Title: Arabidopsis thaliana At3g03100 Probable NADH dehydrogenase [ubiquinone] 1 alpha subcomplex subunit 12

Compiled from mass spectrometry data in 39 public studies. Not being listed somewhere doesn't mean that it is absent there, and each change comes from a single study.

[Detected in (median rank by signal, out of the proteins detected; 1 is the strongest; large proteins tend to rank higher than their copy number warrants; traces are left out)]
* root: rank 840 of 5700 (6 studies, 340 to 1600)
* dry seed: rank 600 of 2800 (1 study)
* mature pollen: rank 750 of 3700 (1 study)
* seed: rank 1300 of 7800 (1 study)
* cultured cells: rank 1300 of 5100 (2 studies, 1100 to 1400)
* embryo: rank 770 of 1900 (1 study)
* whole plant: rank 1300 of 4600 (5 studies, 390 to 3200)
* seedling: rank 1500 of 4300 (11 studies, middle half 1100 to 2100)
* shoot: rank 1700 of 5200 (4 studies, 1600 to 2500)
* leaf: rank 1500 of 3000 (5 studies, 1200 to 1800)
* rosette: rank 2200 of 4600 (2 studies, 1600 to 2900)

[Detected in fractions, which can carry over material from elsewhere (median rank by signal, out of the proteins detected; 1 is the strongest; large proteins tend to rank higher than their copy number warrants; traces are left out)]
* root, plasma membrane: rank 180 of 4800 (1 study)
* pollen, mitochondria: rank 160 of 880 (1 study)

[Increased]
* 6-day-old Arabidopsis thaliana Col-0 seedlings | lincomycin vs untreated, in Col-0 | 2.2x (n=3)
* Arabidopsis thaliana plants | carbon starvation vs control with carbon, in atg5 knockout | 2.4x (n=4)

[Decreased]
* leaves of mature rosette of Arabidopsis thaliana | ciaf1-1 mutant vs wild type Col-0 | 2.4x (n=2)
* 8-day-old dark-grown seedlings of Arabidopsis thaliana | lon1-1 mutant vs wild type Col-0 | 1.8x (n=3)

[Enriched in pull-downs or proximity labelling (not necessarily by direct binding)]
* streptavidin pull-downs from 7-day-old Arabidopsis thaliana seedlings expressing TurboID-Venus-ROP6 vs streptavidin pull-downs from 7-day-old Arabidopsis thaliana seedlings expressing TurboID-YFP | TurboID-ROP6 pull-down vs TurboID-YFP alone, both mock-treated | 5.5x (n=3)
* streptavidin pull-downs from 7-day-old Arabidopsis thaliana seedlings expressing TurboID-Venus-ROP6 vs streptavidin pull-downs from 7-day-old Arabidopsis thaliana seedlings expressing TurboID-YFP | TurboID-ROP6 pull-down vs TurboID-YFP alone, both IAA-treated | 6.7x (n=3)